Title: Sus scrofa A0A5G2QZ41 Calponin-homology (CH) domain-containing protein

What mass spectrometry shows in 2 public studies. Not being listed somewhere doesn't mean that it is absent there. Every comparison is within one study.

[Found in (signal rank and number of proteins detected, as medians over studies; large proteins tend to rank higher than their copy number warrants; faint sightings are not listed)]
granulosa cells; no. 1100 of 3100 (1 study)
caudate nucleus; no. 1700 of 5100 (1 study)
cerebral cortex; no. 1900 of 4600 (1 study)